# Glutathione S-transferase (A0A5G2R7F0) in Sus scrofa

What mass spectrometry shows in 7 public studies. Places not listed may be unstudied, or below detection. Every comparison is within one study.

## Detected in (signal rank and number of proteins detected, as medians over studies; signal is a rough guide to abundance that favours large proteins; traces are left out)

- duodenum; no. 130 of 3500 (1 study)
- stomach pylorus; no. 200 of 3000 (1 study)
- breast; no. 420 of 2200 (1 study)
- jejunum; no. 660 of 3500 (1 study)
- anterior pituitary cells; no. 1300 of 6400 (1 study)
- ileum; no. 1100 of 3300 (1 study)
- stomach fundus; no. 990 of 2400 (1 study)
- proximal colon; no. 1400 of 3500 (1 study)
- endometrium; no. 1800 of 5100 (1 study)
- granulosa cells; no. 1600 of 3100 (1 study)
- cerebral cortex; no. 2200 of 4600 (1 study)
- caudate nucleus; no. 3000 of 5100 (1 study)

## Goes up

- abdominal sepsis with early APRV vs sham laparotomy — blood plasma of female Yorkshire pigs depleted of abundant proteins, 36 h into the experiment — 5.2x (n=4)